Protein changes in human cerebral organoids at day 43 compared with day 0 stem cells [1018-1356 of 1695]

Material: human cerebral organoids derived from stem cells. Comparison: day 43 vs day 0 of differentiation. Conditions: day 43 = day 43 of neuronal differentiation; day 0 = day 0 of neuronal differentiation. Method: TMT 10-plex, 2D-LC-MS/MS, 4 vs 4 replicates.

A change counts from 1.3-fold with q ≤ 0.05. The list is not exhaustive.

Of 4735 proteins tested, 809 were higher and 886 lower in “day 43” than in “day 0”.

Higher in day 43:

| symbol | accession | factor | replicates agreeing | q |
| --- | --- | --- | --- | --- |
| HDGFL2 | Q7Z4V5 | 1.5-fold | 4/4 | 0.01 |
| PLCB1 | Q9NQ66 | 1.5-fold | 3/3 | 0.02 |
| DCTN2 | Q13561 | 1.5-fold | 4/4 | 0.002 |
| PSMB3 | P49720 | 1.5-fold | 4/4 | 0.002 |
| PFN2 | G5E9Q6 | 1.5-fold | 4/4 | 0.0005 |
| SEC24C | P53992 | 1.5-fold | 4/4 | 0.0009 |
| CERS1 | P27544 | 1.5-fold | 4/4 | 0.002 |
| PAAF1 | Q9BRP4 | 1.5-fold | 2/2 | 0.03 |
| DYNC1LI1 | Q9Y6G9 | 1.5-fold | 4/4 | 0.001 |
| MVK | Q03426 | 1.5-fold | 4/4 | 0.001 |
| MAPK1 | P28482 | 1.5-fold | 4/4 | 0.006 |
| CPEB4 | Q17RY0 | 1.5-fold | 2/2 | 0.03 |
| AP3B2 | Q13367 | 1.5-fold | 3/3 | 0.02 |
| EIF4B | P23588 | 1.5-fold | 4/4 | 0.004 |
| SUN2 | Q9UH99 | 1.5-fold | 4/4 | 0.002 |
| CAP1 | Q01518 | 1.5-fold | 4/4 | 0.0006 |
| PFDN5 | Q99471 | 1.5-fold | 4/4 | 0.004 |
| GPHN | Q9NQX3 | 1.5-fold | 4/4 | 0.003 |
| UBE2V2 | Q15819 | 1.5-fold | 2/2 | 0.04 |
| DCUN1D1 | Q96GG9 | 1.5-fold | 3/3 | 0.03 |
| LMNB2 | Q03252 | 1.5-fold | 4/4 | 0.002 |
| CFL1 | P23528 | 1.5-fold | 4/4 | 0.0004 |
| PFKL | P17858 | 1.5-fold | 4/4 | 0.002 |
| CAP2 | P40123 | 1.5-fold | 4/4 | 0.008 |
| DYNC1H1 | Q14204 | 1.5-fold | 4/4 | 0.001 |
| FUBP1 | Q96AE4 | 1.5-fold | 4/4 | 0.005 |
| RAC1/RAC2 | P63000 | 1.5-fold | 4/4 | 0.004 |
| MAP1A | P78559 | 1.5-fold | 4/4 | 0.005 |
| BTBD17 | A6NE02 | 1.5-fold | 4/4 | 0.02 |
| OXSR1 | O95747 | 1.5-fold | 4/4 | 0.001 |
| TRIM46 | Q7Z4K8 | 1.5-fold | 3/3 | 0.03 |
| PAXX | Q9BUH6 | 1.5-fold | 4/4 | 0.01 |
| SMAP | O00193 | 1.5-fold | 2/2 | 0.02 |
| STIP1 | P31948 | 1.5-fold | 4/4 | 0.0005 |
| TUBB4A | P04350 | 1.5-fold | 4/4 | 0.003 |
| TOX4/TOX2/TOX/… | O94842 | 1.5-fold | 4/4 | 0.007 |
| LANCL1 | O43813 | 1.5-fold | 4/4 | 0.002 |
| ARHGAP21 | Q5T5U3 | 1.5-fold | 4/4 | 0.008 |
| MAPRE3 | Q9UPY8 | 1.5-fold | 4/4 | 0.008 |
| DYRK1A | Q13627 | 1.5-fold | 4/4 | 0.006 |
| CD200 | P41217 | 1.5-fold | 4/4 | 0.009 |
| SMOC1 | Q9H4F8 | 1.5-fold | 4/4 | 0.02 |
| TOM1 | O60784 | 1.5-fold | 4/4 | 0.01 |
| RAMACL/RAMAC | A0A3B3IU46 | 1.4-fold | 2/2 | 0.03 |
| HARS1 | P12081 | 1.4-fold | 4/4 | 0.002 |
| NTM | Q9P121 | 1.4-fold | 4/4 | 0.005 |
| PLXNA1 | Q9UIW2 | 1.4-fold | 4/4 | 0.002 |
| ADGRL3 | E7EMR3 | 1.4-fold | 4/4 | 0.007 |
| ERGIC1 | Q969X5 | 1.4-fold | 4/4 | 0.001 |
| SCARB2 | Q14108 | 1.4-fold | 4/4 | 0.003 |
| CRELD1 | Q96HD1 | 1.4-fold | 3/3 | 0.04 |
| GSK3B | P49841 | 1.4-fold | 4/4 | 0.004 |
| MOXD1 | Q6UVY6 | 1.4-fold | 4/4 | 0.02 |
| MYCBP2 | O75592 | 1.4-fold | 3/3 | 0.03 |
| RAB3A | P20336 | 1.4-fold | 4/4 | 0.01 |
| STAM | Q92783 | 1.4-fold | 4/4 | 0.003 |
| PSME1 | Q06323 | 1.4-fold | 4/4 | 0.005 |
| ASRGL1 | Q7L266 | 1.4-fold | 4/4 | 0.003 |
| H1-10 | Q92522 | 1.4-fold | 4/4 | 0.02 |
| ATF2/ATF7 | P15336 | 1.4-fold | 3/3 | 0.02 |
| NCKAP1 | Q9Y2A7 | 1.4-fold | 4/4 | 0.003 |
| GGPS1 | O95749 | 1.4-fold | 3/3 | 0.009 |
| DRAP1 | Q14919 | 1.4-fold | 2/2 | 0.02 |
| RHOB | P62745 | 1.4-fold | 4/4 | 0.01 |
| TRIR | Q9BQ61 | 1.4-fold | 4/4 | 0.04 |
| NADK2 | Q4G0N4 | 1.4-fold | 4/4 | 0.01 |
| FUT8 | Q9BYC5 | 1.4-fold | 4/4 | 0.003 |
| OPCML | Q14982 | 1.4-fold | 3/3 | 0.03 |
| SUCLG2 | Q96I99 | 1.4-fold | 4/4 | 0.004 |
| PPP1R7 | Q15435 | 1.4-fold | 4/4 | 0.002 |
| PTPRF | P10586 | 1.4-fold | 4/4 | 0.002 |
| NSF | P46459 | 1.4-fold | 4/4 | 0.0009 |
| GSS | P48637 | 1.4-fold | 4/4 | 0.003 |
| MED17 | Q9NVC6 | 1.4-fold | 4/4 | 0.003 |
| MYO5A | Q9Y4I1 | 1.4-fold | 4/4 | 0.005 |
| ROCK2 | O75116 | 1.4-fold | 4/4 | 0.005 |
| SRCIN1 | Q9C0H9 | 1.4-fold | 3/3 | 0.03 |
| HECTD4 | Q9Y4D8 | 1.4-fold | 4/4 | 0.03 |
| PGLS | O95336 | 1.4-fold | 4/4 | 0.0008 |
| CADM1 | Q9BY67 | 1.4-fold | 4/4 | 0.005 |
| RPIA | P49247 | 1.4-fold | 4/4 | 0.03 |
| TP53BP1 | Q12888 | 1.4-fold | 4/4 | 0.0008 |
| GNB2 | P62879 | 1.4-fold | 4/4 | 0.002 |
| PSMB5 | P28074 | 1.4-fold | 4/4 | 0.001 |
| RAPGEF2 | Q9Y4G8 | 1.4-fold | 3/3 | 0.02 |
| MAPK3 | P27361 | 1.4-fold | 4/4 | 0.002 |
| HSBP1 | O75506 | 1.4-fold | 4/4 | 0.009 |
| RHOA | P61586 | 1.4-fold | 4/4 | 0.0006 |
| DBN1 | Q16643 | 1.4-fold | 4/4 | 0.0009 |
| ISLR2 | Q6UXK2 | 1.4-fold | 4/4 | 0.03 |
| SFXN1 | Q9H9B4 | 1.4-fold | 4/4 | 0.001 |
| TUSC3 | Q13454 | 1.4-fold | 4/4 | 0.003 |
| DCAF1 | Q9Y4B6 | 1.4-fold | 4/4 | 0.01 |
| RDX | P35241 | 1.4-fold | 4/4 | 0.01 |
| EIF3J | O75822 | 1.4-fold | 4/4 | 0.007 |
| HSP90AA1 | P07900 | 1.4-fold | 4/4 | 0.0006 |
| ABHD10 | Q9NUJ1 | 1.4-fold | 4/4 | 0.004 |
| DCHS1 | Q96JQ0 | 1.4-fold | 3/3 | 0.02 |
| CD59 | P13987 | 1.4-fold | 4/4 | 0.003 |
| TPPP | O94811 | 1.4-fold | 4/4 | 0.04 |
| PFKM | P08237 | 1.4-fold | 4/4 | 0.0008 |
| LDHB | P07195 | 1.4-fold | 4/4 | 0.006 |
| VPS50 | Q96JG6 | 1.4-fold | 3/3 | 0.03 |
| BPGM | P07738 | 1.4-fold | 4/4 | 0.01 |
| DCTPP1 | Q9H773 | 1.4-fold | 4/4 | 0.03 |
| STXBP1 | P61764 | 1.4-fold | 4/4 | 0.004 |
| COPS2 | P61201 | 1.4-fold | 4/4 | 0.002 |
| WDR82 | Q6UXN9 | 1.4-fold | 4/4 | 0.003 |
| PSMB1 | P20618 | 1.4-fold | 4/4 | 0.001 |
| PPME1 | Q9Y570 | 1.4-fold | 4/4 | 0.002 |
| ASAH1 | Q13510 | 1.4-fold | 4/4 | 0.009 |
| P4HA1 | P13674 | 1.4-fold | 4/4 | 0.0009 |
| IRF2BPL | Q9H1B7 | 1.4-fold | 4/4 | 0.002 |
| ELMO2 | Q96JJ3 | 1.4-fold | 4/4 | 0.03 |
| YWHAH | Q04917 | 1.4-fold | 4/4 | 0.001 |
| LYRM1 | O43325 | 1.4-fold | 3/3 | 0.04 |
| CRAT | P43155 | 1.4-fold | 4/4 | 0.006 |
| LSM5 | Q9Y4Y9 | 1.4-fold | 4/4 | 0.01 |
| EDF1 | O60869 | 1.4-fold | 4/4 | 0.02 |
| SGTA | O43765 | 1.4-fold | 4/4 | 0.001 |
| PAK2 | Q13177 | 1.4-fold | 4/4 | 0.002 |
| FSD1 | Q9BTV5 | 1.4-fold | 4/4 | 0.002 |
| GIT1 | Q9Y2X7 | 1.4-fold | 4/4 | 0.001 |
| SRI | P30626 | 1.4-fold | 4/4 | 0.006 |
| TFG | A0A6Q8PFC4 | 1.4-fold | 4/4 | 0.03 |
| TSN | Q15631 | 1.4-fold | 4/4 | 0.006 |
| TMEM68 | Q96MH6 | 1.4-fold | 4/4 | 0.04 |
| RABGAP1 | Q9Y3P9 | 1.4-fold | 4/4 | 0.01 |
| HSDL2 | Q6YN16 | 1.4-fold | 4/4 | 0.004 |
| FTO | Q9C0B1 | 1.4-fold | 4/4 | 0.002 |
| CASK | A0A2U3TZM4 | 1.4-fold | 4/4 | 0.01 |
| CYRIB | Q9NUQ9 | 1.4-fold | 4/4 | 0.004 |
| RSBN1 | Q5VWQ0 | 1.4-fold | 3/3 | 0.03 |
| HNRNPR | O43390 | 1.4-fold | 4/4 | 0.0006 |
| DNPH1 | O43598 | 1.4-fold | 4/4 | 0.009 |
| TUBGCP3 | Q96CW5 | 1.4-fold | 4/4 | 0.008 |
| OLA1 | Q9NTK5 | 1.4-fold | 4/4 | 0.006 |
| PLXNB1 | O43157 | 1.4-fold | 4/4 | 0.02 |
| YWHAB | P31946 | 1.4-fold | 4/4 | 0.005 |
| WDR37 | Q9Y2I8 | 1.4-fold | 4/4 | 0.005 |
| CORO2B | Q9UQ03 | 1.4-fold | 4/4 | 0.003 |
| DBI | P07108 | 1.4-fold | 4/4 | 0.004 |
| PRKCA | P17252 | 1.4-fold | 4/4 | 0.01 |
| ST13/ST13P5/ST13P4 | P50502 | 1.4-fold | 4/4 | 0.001 |
| IQSEC1 | Q6DN90 | 1.4-fold | 4/4 | 0.02 |
| NAP1L4 | Q99733 | 1.4-fold | 4/4 | 0.003 |
| VPS35 | Q96QK1 | 1.4-fold | 4/4 | 0.001 |
| BRK1 | Q8WUW1 | 1.4-fold | 4/4 | 0.002 |
| DIS3L2 | Q8IYB7 | 1.4-fold | 4/4 | 0.004 |
| BMP1 | P13497 | 1.4-fold | 4/4 | 0.03 |
| CDK5RAP3 | Q96JB5 | 1.4-fold | 4/4 | 0.002 |
| HMOX2 | P30519 | 1.4-fold | 4/4 | 0.03 |
| DCPS | Q96C86 | 1.4-fold | 4/4 | 0.02 |
| CPNE1 | Q99829 | 1.4-fold | 4/4 | 0.002 |
| IRGQ | Q8WZA9 | 1.4-fold | 4/4 | 0.007 |
| SPAG9 | O60271 | 1.4-fold | 4/4 | 0.007 |
| PRCP | P42785 | 1.4-fold | 4/4 | 0.01 |
| DYNC1I1 | O14576 | 1.4-fold | 4/4 | 0.03 |
| ADK | P55263 | 1.4-fold | 4/4 | 0.002 |
| SPTBN2 | O15020 | 1.4-fold | 4/4 | 0.003 |
| BPNT2 | Q9NX62 | 1.4-fold | 4/4 | 0.008 |
| DCTN4 | Q9UJW0 | 1.4-fold | 4/4 | 0.002 |
| AIP | O00170 | 1.4-fold | 4/4 | 0.02 |
| ATP2B1 | P20020 | 1.4-fold | 4/4 | 0.004 |
| MPI | P34949 | 1.4-fold | 4/4 | 0.01 |
| ENO3 | P13929 | 1.4-fold | 2/2 | 0.03 |
| MAPRE1 | Q15691 | 1.4-fold | 4/4 | 0.003 |
| H1-4 | P10412 | 1.4-fold | 4/4 | 0.03 |
| RAP1A | P62834 | 1.4-fold | 4/4 | 0.01 |
| PIP4K2B | P78356 | 1.4-fold | 4/4 | 0.004 |

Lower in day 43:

| gene | accession | factor | replicates agreeing | q |
| --- | --- | --- | --- | --- |
| EXOSC9 | Q06265 | 1.6-fold | 3/3 | 0.006 |
| RPS9 | P46781 | 1.6-fold | 4/4 | 0.001 |
| MRPL24 | Q96A35 | 1.6-fold | 4/4 | 0.004 |
| ATP11C | Q8NB49 | 1.6-fold | 4/4 | 0.003 |
| NKRF | O15226 | 1.6-fold | 4/4 | 0.003 |
| RPS14 | P62263 | 1.6-fold | 4/4 | 0.0006 |
| RPS24 | P62847 | 1.6-fold | 4/4 | 0.0009 |
| EIF6 | P56537 | 1.6-fold | 4/4 | 0.02 |
| UBR5 | O95071 | 1.6-fold | 4/4 | 0.0008 |
| GRPEL1 | Q9HAV7 | 1.6-fold | 4/4 | 0.0009 |
| ANO10 | Q9NW15 | 1.6-fold | 4/4 | 0.001 |
| RPL9 | P32969 | 1.5-fold | 4/4 | 0.0003 |
| RPS25 | P62851 | 1.5-fold | 4/4 | 0.007 |
| MRPL23 | Q16540 | 1.5-fold | 4/4 | 0.004 |
| RRP9 | O43818 | 1.5-fold | 4/4 | 0.001 |
| SDF4 | Q9BRK5 | 1.5-fold | 4/4 | 0.003 |
| MRPL9 | Q9BYD2 | 1.5-fold | 4/4 | 0.002 |
| NMRAL1 | Q9HBL8 | 1.5-fold | 2/2 | 0.04 |
| CLPTM1 | O96005 | 1.5-fold | 4/4 | 0.0009 |
| NDUFA13 | Q9P0J0 | 1.5-fold | 4/4 | 0.0006 |
| PTGES3 | Q15185 | 1.5-fold | 4/4 | 0.0004 |
| AFG3L2 | Q9Y4W6 | 1.5-fold | 4/4 | 0.0004 |
| SMARCAD1 | Q9H4L7 | 1.5-fold | 3/3 | 0.02 |
| RPS13 | P62277 | 1.5-fold | 4/4 | 0.0006 |
| FBL | P22087 | 1.5-fold | 4/4 | 0.001 |
| POGLUT2 | Q6UW63 | 1.5-fold | 4/4 | 0.003 |
| MRPL21 | Q7Z2W9 | 1.5-fold | 3/3 | 0.03 |
| MRPL18 | Q9H0U6 | 1.5-fold | 3/3 | 0.008 |
| RPL6 | Q02878 | 1.5-fold | 4/4 | 0.004 |
| PCYT1A | P49585 | 1.5-fold | 4/4 | 0.005 |
| NCAPH | Q15003 | 1.5-fold | 4/4 | 0.005 |
| TUBA1C | Q9BQE3 | 1.5-fold | 4/4 | 0.0007 |
| ACAA2 | P42765 | 1.5-fold | 4/4 | 0.0006 |
| MAIP1 | Q8WWC4 | 1.5-fold | 2/2 | 0.02 |
| MRPL20 | Q9BYC9 | 1.5-fold | 4/4 | 0.01 |
| RPL26/RPL26L1 | P61254 | 1.5-fold | 4/4 | 0.003 |
| DIMT1 | Q9UNQ2 | 1.5-fold | 2/2 | 0.03 |
| MRPL41 | Q8IXM3 | 1.5-fold | 3/3 | 0.006 |
| ABCF3 | Q9NUQ8 | 1.5-fold | 4/4 | 0.004 |
| PRDX1 | Q06830 | 1.5-fold | 4/4 | 0.0004 |
| TPX2 | Q9ULW0 | 1.5-fold | 4/4 | 0.04 |
| SLC25A13 | Q9UJS0 | 1.5-fold | 4/4 | 0.0004 |
| PDK3 | Q15120 | 1.5-fold | 4/4 | 0.02 |
| P3H3 | Q8IVL6 | 1.5-fold | 4/4 | 0.03 |
| ZMYND8 | A0A087WVZ6 | 1.5-fold | 4/4 | 0.0007 |
| RNF213 | Q63HN8 | 1.5-fold | 3/3 | 0.02 |
| NDUFA12 | Q9UI09 | 1.5-fold | 4/4 | 0.001 |
| FLNA | P21333 | 1.5-fold | 4/4 | 0.0006 |
| MRPL58 | Q14197 | 1.5-fold | 4/4 | 0.003 |
| RPL36A/RPL36AL | P83881 | 1.5-fold | 3/3 | 0.003 |
| DDX20 | Q9UHI6 | 1.5-fold | 4/4 | 0.001 |
| ATAD3A | Q9NVI7 | 1.5-fold | 4/4 | 0.0006 |
| WDHD1 | O75717 | 1.5-fold | 4/4 | 0.006 |
| CTBP2 | P56545 | 1.5-fold | 4/4 | 0.002 |
| TRIM26 | Q12899 | 1.5-fold | 2/2 | 0.05 |
| RRP7A | Q9Y3A4 | 1.5-fold | 4/4 | 0.01 |
| RPL15 | P61313 | 1.5-fold | 4/4 | 0.002 |
| NSUN2 | Q08J23 | 1.5-fold | 4/4 | 0.004 |
| LIMA1 | Q9UHB6 | 1.5-fold | 4/4 | 0.003 |
| RBM27 | Q9P2N5 | 1.5-fold | 4/4 | 0.01 |
| RPL10 | P27635 | 1.5-fold | 4/4 | 0.0007 |
| EXOSC1 | Q9Y3B2 | 1.5-fold | 4/4 | 0.006 |
| RPS11 | P62280 | 1.5-fold | 4/4 | 0.001 |
| TRMT1 | Q9NXH9 | 1.5-fold | 3/3 | 0.01 |
| ATP1A1 | P05023 | 1.5-fold | 4/4 | 0.0007 |
| ATIC | P31939 | 1.5-fold | 4/4 | 0.001 |
| PLD3 | Q8IV08 | 1.5-fold | 4/4 | 0.0009 |
| GCDH | Q92947 | 1.5-fold | 4/4 | 0.002 |
| MRPL13 | Q9BYD1 | 1.5-fold | 4/4 | 0.002 |
| ZNF622 | Q969S3 | 1.5-fold | 3/3 | 0.02 |
| MRPS6 | P82932 | 1.5-fold | 3/3 | 0.04 |
| IDE | P14735 | 1.5-fold | 4/4 | 0.002 |
| JUP | P14923 | 1.5-fold | 4/4 | 0.002 |
| ELAC2 | Q9BQ52 | 1.5-fold | 3/3 | 0.01 |
| MKI67 | P46013 | 1.5-fold | 4/4 | 0.02 |
| MRPS2 | Q9Y399 | 1.5-fold | 4/4 | 0.008 |
| KIF22 | Q14807 | 1.5-fold | 3/3 | 0.01 |
| SPTLC1 | O15269 | 1.5-fold | 4/4 | 0.001 |
| XPO5 | Q9HAV4 | 1.5-fold | 4/4 | 0.0008 |
| BTF3 | P20290 | 1.5-fold | 4/4 | 0.03 |
| RPS4X | P62701 | 1.5-fold | 4/4 | 0.001 |
| RPL22 | P35268 | 1.5-fold | 4/4 | 0.0008 |
| RPS16 | P62249 | 1.5-fold | 4/4 | 0.002 |
| RPS29 | P62273 | 1.5-fold | 4/4 | 0.006 |
| IQGAP1 | P46940 | 1.5-fold | 4/4 | 0.0007 |
| BEND3 | Q5T5X7 | 1.5-fold | 4/4 | 0.003 |
| NDUFB1 | O75438 | 1.5-fold | 4/4 | 0.005 |
| PDCD10 | Q9BUL8 | 1.5-fold | 2/2 | 0.02 |
| CAD | P27708 | 1.5-fold | 4/4 | 0.001 |
| NPC2 | P61916 | 1.5-fold | 4/4 | 0.0009 |
| TSR1 | Q2NL82 | 1.5-fold | 2/2 | 0.04 |
| PLCB3 | Q01970 | 1.5-fold | 4/4 | 0.02 |
| RPS27 | P42677 | 1.5-fold | 4/4 | 0.006 |
| ABCF2 | Q9UG63 | 1.5-fold | 4/4 | 0.006 |
| DHRS4/DHRS4L1 | Q9BTZ2 | 1.5-fold | 3/3 | 0.005 |
| RPL13A | P40429 | 1.5-fold | 4/4 | 0.0009 |
| ANAPC7 | Q9UJX3 | 1.5-fold | 3/3 | 0.005 |
| PFN1 | P07737 | 1.5-fold | 4/4 | 0.0004 |
| NAT10 | Q9H0A0 | 1.5-fold | 4/4 | 0.004 |
| GSTK1 | Q9Y2Q3 | 1.5-fold | 4/4 | 0.01 |
| ANKLE2 | Q86XL3 | 1.5-fold | 3/3 | 0.02 |
| NUP93 | Q8N1F7 | 1.5-fold | 4/4 | 0.002 |
| IDH3B | O43837 | 1.5-fold | 4/4 | 0.001 |
| DNAJA2 | O60884 | 1.5-fold | 4/4 | 0.0008 |
| NDUFA10 | O95299 | 1.5-fold | 4/4 | 0.0007 |
| LRBA | P50851 | 1.5-fold | 3/3 | 0.03 |
| LYPLA2 | O95372 | 1.5-fold | 4/4 | 0.001 |
| RPL5 | P46777 | 1.5-fold | 4/4 | 0.004 |
| PTGIS | Q16647 | 1.5-fold | 2/2 | 0.05 |
| AUP1 | Q9Y679 | 1.5-fold | 4/4 | 0.003 |
| NUDT9 | Q9BW91 | 1.5-fold | 4/4 | 0.002 |
| HSPA14 | Q0VDF9 | 1.5-fold | 3/3 | 0.007 |
| ARHGEF40 | Q8TER5 | 1.5-fold | 2/2 | 0.04 |
| LEMD3 | Q9Y2U8 | 1.5-fold | 4/4 | 0.005 |
| ERMP1 | Q7Z2K6 | 1.5-fold | 3/3 | 0.01 |
| DNAJC7 | Q99615 | 1.5-fold | 4/4 | 0.004 |
| BOLA2 | Q9H3K6 | 1.5-fold | 4/4 | 0.002 |
| MRPL1 | Q9BYD6 | 1.5-fold | 4/4 | 0.001 |
| PHB2 | Q99623 | 1.5-fold | 4/4 | 0.002 |
| NUP98 | P52948 | 1.5-fold | 4/4 | 0.0009 |
| SLC2A1 | P11166 | 1.5-fold | 4/4 | 0.0009 |
| NDUFA7 | O95182 | 1.5-fold | 4/4 | 0.003 |
| NDUFS7 | O75251 | 1.5-fold | 4/4 | 0.005 |
| RPS12 | P25398 | 1.5-fold | 4/4 | 0.002 |
| NDUFB10 | O96000 | 1.5-fold | 4/4 | 0.002 |
| ALDH18A1 | P54886 | 1.5-fold | 4/4 | 0.0008 |
| HSPA5 | P11021 | 1.5-fold | 4/4 | 0.0007 |
| TRAM1 | Q15629 | 1.5-fold | 4/4 | 0.02 |
| NDUFB7 | P17568 | 1.5-fold | 4/4 | 0.004 |
| LAMP1 | P11279 | 1.5-fold | 4/4 | 0.001 |
| EMC7 | Q9NPA0 | 1.5-fold | 4/4 | 0.001 |
| POLDIP2 | Q9Y2S7 | 1.5-fold | 4/4 | 0.002 |
| EIF4G1 | Q04637 | 1.4-fold | 4/4 | 0.0005 |
| GRWD1 | Q9BQ67 | 1.4-fold | 4/4 | 0.007 |
| RANGAP1 | P46060 | 1.4-fold | 4/4 | 0.004 |
| PPHLN1 | Q8NEY8 | 1.4-fold | 3/3 | 0.01 |
| RPS21 | P63220 | 1.4-fold | 4/4 | 0.01 |
| AHCTF1 | Q8WYP5 | 1.4-fold | 3/3 | 0.02 |
| NUP107 | P57740 | 1.4-fold | 4/4 | 0.004 |
| MRPL45 | Q9BRJ2 | 1.4-fold | 4/4 | 0.004 |
| CYP51A1 | Q16850 | 1.4-fold | 4/4 | 0.001 |
| MRPL22 | Q9NWU5 | 1.4-fold | 4/4 | 0.01 |
| NUP160 | Q12769 | 1.4-fold | 4/4 | 0.0008 |
| ISY1 | Q9ULR0 | 1.4-fold | 2/2 | 0.05 |
| DNASE2 | O00115 | 1.4-fold | 4/4 | 0.01 |
| NDC1 | Q9BTX1 | 1.4-fold | 4/4 | 0.004 |
| FLOT2 | Q14254 | 1.4-fold | 4/4 | 0.0009 |
| ARHGEF2 | Q92974 | 1.4-fold | 4/4 | 0.006 |
| PDIA3 | P30101 | 1.4-fold | 4/4 | 0.0004 |
| STAT1 | P42224 | 1.4-fold | 4/4 | 0.001 |
| LONP1 | P36776 | 1.4-fold | 4/4 | 0.0008 |
| TIMM8A | O60220 | 1.4-fold | 4/4 | 0.004 |
| NCAPD2 | Q15021 | 1.4-fold | 4/4 | 0.01 |
| ZMYM2 | Q9UBW7 | 1.4-fold | 4/4 | 0.003 |
| ALDH4A1 | P30038 | 1.4-fold | 4/4 | 0.002 |
| PTCD3 | Q96EY7 | 1.4-fold | 4/4 | 0.004 |
| NFU1 | Q9UMS0 | 1.4-fold | 4/4 | 0.007 |
| STT3A | P46977 | 1.4-fold | 4/4 | 0.0005 |
| LARP4B | Q92615 | 1.4-fold | 3/3 | 0.02 |
| UMPS | P11172 | 1.4-fold | 4/4 | 0.002 |
| B4DLN1 | B4DLN1 | 1.4-fold | 4/4 | 0.0009 |
| ESYT2 | A0FGR8 | 1.4-fold | 4/4 | 0.004 |
| RECQL | P46063 | 1.4-fold | 4/4 | 0.002 |
| FGD4 | Q96M96 | 1.4-fold | 3/3 | 0.03 |
| ARL2 | P36404 | 1.4-fold | 4/4 | 0.01 |
| ANXA3 | P12429 | 1.4-fold | 2/2 | 0.03 |
| TCOF1 | Q13428 | 1.4-fold | 4/4 | 0.006 |
| SPG7 | Q9UQ90 | 1.4-fold | 3/3 | 0.02 |
| GCN1 | Q92616 | 1.4-fold | 4/4 | 0.0007 |